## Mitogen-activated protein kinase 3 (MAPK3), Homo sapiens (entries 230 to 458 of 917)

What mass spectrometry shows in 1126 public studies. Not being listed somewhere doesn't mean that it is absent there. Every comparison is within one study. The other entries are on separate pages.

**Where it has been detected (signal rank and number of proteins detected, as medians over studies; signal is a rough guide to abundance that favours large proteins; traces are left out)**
  fibroblasts (Homo sapiens with human cytomegalovirus)	#1700 of 6600 (1 study)
  SK-OV-3 cells	#1400 of 4400 (4 studies, 1100 to 1600)
  lung microvascular endothelial cells	#1400 of 4600 (1 study)
  thyroid	#930 of 2100 (2 studies, 900 to 970)
  neutrophils	#1100 of 3100 (4 studies, 990 to 1600)
  distal colon	#820 of 1600 (1 study)
  bronchial epithelial cells	#1500 of 5500 (1 study)
  HEK293T cells (Homo sapiens with Human immunodeficiency virus 2)	#620 of 890 (1 study)
  hCMEC/D3 cells	#1500 of 5500 (2 studies, 1500 to 1600)
  pancreatic β-like cell spheroids	#1000 of 2400 (1 study)
  skull	#1400 of 4200 (2 studies, 910 to 1800)
  memory T cells	#1600 of 5500 (1 study)
  skin fibroblasts	#1300 of 3900 (8 studies, middle half 1200 to 1500)
  saliva	#730 of 1200 (1 study)
  HFFF-TERT fibroblasts (Homo sapiens with Vaccinia virus)	#1800 of 6900 (2 studies, 1500 to 2100)
  H441 cells	#1900 of 7700 (2 studies, 1800 to 1900)
  limbal epithelial stem cells	#1400 of 4100 (1 study)
  bronchial epithelial cells (Homo sapiens with Severe acute respiratory syndrome-related coronavirus)	#1600 of 5400 (1 study)
  RMG-1 cells	#1100 of 2500 (1 study)
  IGROV1 cells	#1500 of 5200 (1 study)
  gingival crevicular fluid (Homo sapiens with microbial community)	#1100 of 2500 (1 study)
  interventricular septum	#1600 of 5400 (1 study)
  MRC-5 cells	#1500 of 4700 (2 studies, 1200 to 1800)
  LNCaP-abl cells	#920 of 1900 (1 study)
  placenta	#970 of 2100 (2 studies, 940 to 1000)
  mesenchymal stem cells	#1700 of 6300 (3 studies, 1600 to 1700)
  oral squamous cell carcinoma	#1400 of 4600 (1 study)
  SK-MEL-28 cells	#2200 of 11000 (1 study)
  hTERT-BJ-5ta fibroblasts	#1000 of 2300 (1 study)
  Hs68 cells	#730 of 1200 (1 study)
  chronic lymphocytic leukemia cells	#1300 of 3800 (3 studies, 990 to 1800)
  GAMG cells	#1800 of 7000 (2 studies, 1600 to 2000)
  iPSC-derived retinal pigment epithelium	#1900 of 7600 (1 study)
  trophectoderm-like cells	#2000 of 8600 (1 study)
  mitral valve	#1200 of 3000 (1 study)
  RKO cells	#1600 of 5600 (8 studies, middle half 970 to 2100)
  lung tumor	#1500 of 4700 (5 studies, 1300 to 2400)
  HCC1937 cells	#1400 of 4100 (1 study)
  olfactory mucosa	#1300 of 3300 (1 study)
  lentoid bodies	#2100 of 8700 (1 study)
  lung	#1300 of 3200 (8 studies, middle half 830 to 1500)
  Huh7 xenograft tumor (Homo sapiens with Mus musculus)	#1500 of 4400 (1 study)
  SK-MEL-2 cells	#1800 of 6600 (1 study)
  fibroblasts	#1800 of 6800 (5 studies, 970 to 2500)
  hepatic progenitor cells	#1300 of 3400 (1 study)
  RPMI-8226 cells	#1800 of 6200 (2 studies, 1500 to 2000)
  dermal microvascular endothelial cells	#1800 of 6700 (2 studies, 1500 to 2200)
  ES-2 cells	#1600 of 4800 (1 study)
  pancreatic stellate cells	#1200 of 2800 (2 studies, 730 to 1600)
  HaCaT cells	#2100 of 8400 (3 studies, 1900 to 2900)
  colorectal tumor	#1400 of 4000 (5 studies, 1200 to 3000)
  fibroblasts (Homo sapiens with Murine respirovirus)	#1900 of 7300 (1 study)
  valve interstitial cells	#2000 of 7600 (1 study)
  bronchial epithelial cells (Homo sapiens with Severe acute respiratory syndrome coronavirus 2)	#1700 of 5400 (1 study)
  cerebellar cortex	#870 of 1500 (1 study)
  testis	#1700 of 5700 (1 study)
  pancreatic duct-like organoids	#1600 of 5200 (2 studies, 1200 to 2100)
  MFM223 and MDA-MB-231 cells	#1900 of 6900 (1 study)
  LS180 cells	#2400 of 11000 (1 study)
  HFFF-TERT fibroblasts (Homo sapiens with human cytomegalovirus)	#1700 of 5800 (1 study)
  WI-38 cells	#1200 of 2500 (1 study)
  skin tumor	#1800 of 6500 (1 study)
  vertebra bone marrow	#1700 of 5400 (1 study)
  SNU-C5 cells (Homo sapiens with Escherichia coli)	#2200 of 9100 (1 study)
  Jurkat cells	#1800 of 6300 (16 studies, middle half 1300 to 2100)
  monocytes (Homo sapiens with Zika virus)	#1200 of 2800 (1 study)
  skin	#1300 of 3400 (9 studies, middle half 1100 to 1800)
  A431 cells	#1800 of 6200 (4 studies, 1400 to 3800)
  iPSC-derived cardiac cells	#1900 of 6800 (1 study)
  trophoblast stem cells	#1500 of 4400 (1 study)
  bone marrow stromal stem cells	#1400 of 3700 (1 study)
  ovarian carcinoma	#1500 of 4400 (1 study)
  BEAS-2B cells	#1700 of 5100 (2 studies, 1600 to 1700)
  pancreatic tumor epithelium	#1300 of 3200 (1 study)
  carotid artery	#1100 of 2200 (1 study)
  OVSAHO cells	#1600 of 5000 (1 study)
  neural stem cells	#2100 of 8400 (2 studies, 1700 to 2600)
  epidermis of skin equivalent	#1400 of 3700 (1 study)
  SNU-C5 cells	#2100 of 8000 (1 study)
  femoral artery	#1400 of 3600 (1 study)
  Capan-2 cells	#1700 of 4900 (1 study)
  H1299 cells	#2000 of 7300 (3 studies, 1100 to 3400)
  alveoli	#890 of 1400 (1 study)
  GSC456 glioblastoma stem cells	#2000 of 7000 (1 study)
  kidney tubular epithelial cells	#2300 of 9200 (1 study)
  MUTZ-3 cells	#1500 of 4200 (1 study)
  iPSC-derived macrophages	#1600 of 4500 (4 studies, 1200 to 2200)
  OE19 cells	#1400 of 3200 (1 study)
  differentiated neural progenitor cells	#1800 of 5900 (1 study)
  lung airway cells	#920 of 1500 (1 study)
  BT-549 cells	#2000 of 7000 (3 studies, 1800 to 2800)
  HepG2 cells	#1900 of 6200 (19 studies, middle half 1400 to 2200)
  NIH:OVCAR-3 cells	#1700 of 4900 (1 study)
  HCT-15 cells	#1800 of 5400 (1 study)
  naive T cells	#1800 of 5400 (1 study)
  AML cells	#1900 of 6000 (3 studies, 1600 to 3800)
  amnion	#1100 of 2100 (1 study)
  T24 cells	#1800 of 5700 (3 studies, 1700 to 1900)
  colon submucosa/wall	#1300 of 3000 (1 study)
  Hs 578T cells	#1800 of 5500 (1 study)
  HFF-1 cells	#1700 of 4700 (4 studies, 1200 to 1800)
  HEK293 cells	#1900 of 6200 (38 studies, middle half 1400 to 2400)
  occipital artery	#1600 of 4200 (1 study)
  meningioma	#1100 of 2100 (1 study)
  B-ALL cells	#1100 of 1800 (1 study)
  kidney	#1500 of 3900 (3 studies, 1100 to 2400)
  OVCAR-3 cells	#2300 of 8700 (2 studies, 2100 to 2600)
  HT-29 cells	#2300 of 8300 (4 studies, 1700 to 3000)
  HMC3 cells	#2200 of 8100 (2 studies, 540 to 3900)
  HMy2.C1R cells	#2200 of 7700 (1 study)
  pericytes	#2000 of 6500 (1 study)
  cerebral organoids	#1900 of 6100 (7 studies, 1300 to 2500)
  platelets	#1500 of 3500 (3 studies, 1100 to 2200)
  A-498 cells	#2100 of 7400 (1 study)
  T47D cells	#1800 of 5200 (6 studies, 1300 to 3300)
  neural progenitor cells	#2100 of 7300 (3 studies, 1900 to 3400)
  SH-SY5Y cells	#2200 of 7500 (13 studies, middle half 1800 to 2300)
  heart	#1500 of 3500 (4 studies, 1200 to 1800)
  LNCaP cells	#2000 of 6100 (6 studies, 1300 to 3100)
  DLD-1 cells	#2000 of 6600 (5 studies, 1300 to 2700)
  HEK293T cells	#1800 of 5300 (45 studies, middle half 1300 to 2300)
  left atrium	#1800 of 5300 (1 study)
  pelvis bone marrow	#1900 of 5500 (1 study)
  skull bone marrow	#1700 of 4300 (1 study)
  iPSC-derived podocytes	#1500 of 3400 (1 study)
  HT-1080 cells	#2100 of 6600 (4 studies, 1600 to 4100)
  honeycomb cyst airway	#1500 of 3500 (1 study)
  exocrine pancreas	#2000 of 5800 (2 studies, 1900 to 2000)
  patient-derived glioblastoma cells	#1700 of 4100 (1 study)
  iPSC-derived neural stem cells (Homo sapiens with Zika virus)	#1000 of 1500 (1 study)
  SKOV3-IP1 cells	#2100 of 6300 (1 study)
  cholangiocytes	#2200 of 7500 (1 study)
  right ventricle myocardium	#1300 of 2600 (1 study)
  Caco-2 cells	#1800 of 4900 (6 studies, 200 to 3000)
  iPSC-derived neurons	#2200 of 6900 (5 studies, 1300 to 2800)
  HK-2 cells	#1800 of 4600 (2 studies, 1200 to 2300)
  SaOS-2 cells	#2200 of 7000 (1 study)
  prostate cancer cells	#2600 of 9600 (1 study)
  NCI-H838 cells	#1500 of 3100 (1 study)
  sonicate fluid	#1400 of 2700 (1 study)
  monocyte-derived macrophages	#2000 of 5700 (7 studies, 1300 to 4000)
  renal proximal tubular epithelial cells	#2300 of 7500 (1 study)
  appendix	#1200 of 2000 (1 study)
  fibroblastic foci	#1400 of 2700 (1 study)
  ovarian clear cell carcinoma cells	#2100 of 6100 (1 study)
  DAOY cells	#2200 of 7000 (1 study)
  92-1 cells	#1400 of 2900 (1 study)
  lung alveoli	#1100 of 1700 (1 study)
  iris	#1400 of 2800 (1 study)
  AC16 cells	#2100 of 6500 (2 studies, 1900 to 2400)
  renal proximal tubular epithelial cells (Homo sapiens with BK polyomavirus)	#2300 of 7500 (1 study)
  brown adipocytes	#1500 of 3100 (1 study)
  EA.hy926 cells	#2400 of 7900 (2 studies, 1600 to 3100)
  iPSC-derived neuronal cells	#2300 of 7600 (1 study)
  T cells	#1600 of 3500 (6 studies, 1200 to 2200)
  monocytes	#1400 of 2800 (3 studies, 1100 to 1700)
  U2OS cells	#2100 of 5900 (16 studies, middle half 1700 to 2400)
  MDA-MB-415 cells	#1700 of 4000 (1 study)
  HaCaT cells (Homo sapiens with Human alphaherpesvirus 1)	#2100 of 5800 (1 study)
  B cells	#1900 of 4900 (2 studies, 850 to 2900)
  Ewing sarcoma cells	#2300 of 7300 (1 study)
  HMEC-1 cells	#1600 of 3300 (1 study)
  heart left ventricle	#2200 of 6800 (2 studies, 1500 to 3000)
  Hep3B2.1-7 cells	#2200 of 6600 (1 study)
  giant cell tumor of bone cells	#2300 of 7000 (1 study)
  iPS cells	#2300 of 7100 (2 studies, 2000 to 2600)
  MDA-MB-468 cells	#2200 of 6700 (3 studies, 2100 to 3800)
  left ventricle myocardium	#1400 of 2700 (1 study)
  MCF10A cells	#2300 of 7200 (5 studies, 2000 to 3100)
  soleus muscle	#1900 of 4700 (2 studies, 1700 to 2100)
  osteosarcoma cells	#2300 of 7100 (1 study)
  hepatic stellate cells	#2200 of 6400 (1 study)
  esophageal epithelium	#1400 of 2500 (1 study)
  T-REx-293 cells	#2400 of 7100 (2 studies, 2300 to 2500)
  NCI-H292 cells	#2200 of 6000 (1 study)
  uterine fluid	#1400 of 2400 (1 study)
  nasal epithelium ALI culture	#1800 of 4300 (1 study)
  HPAF-II cells	#1700 of 3800 (2 studies, 1400 to 2000)
  nasal epithelium ALI culture (Homo sapiens with Severe acute respiratory syndrome coronavirus 2)	#1800 of 4300 (1 study)
  OCI-Ly1 cells	#2500 of 7900 (1 study)
  Calu-3 cells	#2400 of 7400 (2 studies, 1700 to 3200)
  THP-1 macrophages (Homo sapiens with Vaccinia virus)	#2400 of 7200 (1 study)
  AsPC-1 cells	#1800 of 4000 (3 studies, 1600 to 3700)
  urothelial cells	#2500 of 7500 (1 study)
  CD8+ T cells	#1300 of 2100 (1 study)
  metastatic tumor	#1300 of 2100 (1 study)
  MelJuSo cells	#2000 of 5000 (2 studies)
  small airway	#1500 of 2600 (1 study)
  NCI-H1975 cells	#2100 of 5500 (2 studies, 1600 to 2700)
  SW1990 cells	#2400 of 7000 (1 study)
  sperm	#2000 of 5000 (4 studies, 1500 to 3000)
  cervical squamous cell carcinoma cells	#2300 of 6300 (1 study)
  pericytes (Homo sapiens with Human immunodeficiency virus 1 with Severe acute respiratory syndrome coronavirus 2)	#2300 of 6500 (1 study)
  SNU-423 cells	#2300 of 6600 (1 study)
  cardiac organoids	#2000 of 5000 (2 studies, 1900 to 2100)
  pericytes (Homo sapiens with Severe acute respiratory syndrome coronavirus 2)	#2300 of 6500 (1 study)
  iPSC-derived myoblasts	#2200 of 5700 (1 study)
  SK-MEL-147 cells	#2600 of 8000 (1 study)
  Merkel cell carcinoma xenograft tumor (Homo sapiens with Mus musculus)	#3000 of 11000 (1 study)
  vertebra	#2200 of 5700 (1 study)
  iPSC-derived neural cells	#2600 of 8300 (1 study)
  foreskin fibroblasts	#1600 of 3000 (3 studies, 860 to 1700)
  kidney tubulointerstitium	#2400 of 6800 (1 study)
  granulosa cells	#2000 of 4600 (2 studies, 1600 to 2300)
  induced pluripotent stem cells	#2500 of 7500 (16 studies, middle half 1700 to 3400)
  urothelial cells (Homo sapiens with BK polyomavirus)	#2600 of 7500 (1 study)
  ascending colon	#1400 of 2300 (1 study)
  iPSC-derived astrocytes	#2400 of 6800 (3 studies, 1500 to 2900)
  PSN1 cells	#2800 of 8900 (1 study)
  synovial membrane	#2500 of 7000 (1 study)
  hTERT RPE-1 cells	#2600 of 7800 (2 studies, 1800 to 3400)
  sputum	#1400 of 2200 (2 studies, 1200 to 1600)
  H460 cells	#2400 of 6500 (1 study)
  PNT1A cells	#2200 of 5300 (1 study)
  choroid plexus organoids	#2400 of 6300 (1 study)
  adipose-derived stem cells	#1700 of 3100 (1 study)
  SK-N-BE(2) cells	#2400 of 6600 (2 studies, 1500 to 3300)
  SCC13 cells	#2000 of 4400 (1 study)
  PC-3 cells	#2200 of 5200 (9 studies, middle half 1900 to 2400)
  retinal pigment epithelium	#2500 of 7100 (1 study)
  Ramos cells	#2000 of 4500 (5 studies, 1600 to 2900)
  pluripotent stem cell-derived neurons	#1900 of 4100 (1 study)
  NCI-H2030 cells	#2300 of 5600 (2 studies, 1500 to 3000)
  NCI-H23 cells	#2200 of 5400 (2 studies, 1500 to 2900)
  NCI-H660 cells	#2900 of 9500 (1 study)
  GP2d cells	#2400 of 6200 (1 study)
  mesangial cells	#2500 of 6800 (1 study)
  A549 cells	#2500 of 7100 (20 studies, middle half 2000 to 2900)
  low-grade serous ovarian carcinoma cell lines	#2200 of 5500 (1 study)